**PADG_04103, Pyruvate carboxylase, Paracoccidioides brasiliensis**

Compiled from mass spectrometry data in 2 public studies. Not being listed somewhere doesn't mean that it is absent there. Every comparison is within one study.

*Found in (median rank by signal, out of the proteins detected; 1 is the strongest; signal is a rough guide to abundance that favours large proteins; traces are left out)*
  yeast cells	no. 260 of 1200 (1 study)
  cultured cells	no. 450 of 1800 (1 study)

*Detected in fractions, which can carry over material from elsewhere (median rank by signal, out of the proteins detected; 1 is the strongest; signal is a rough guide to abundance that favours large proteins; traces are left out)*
  cultured cells, extracellular vesicles	no. 63 of 660 (1 study)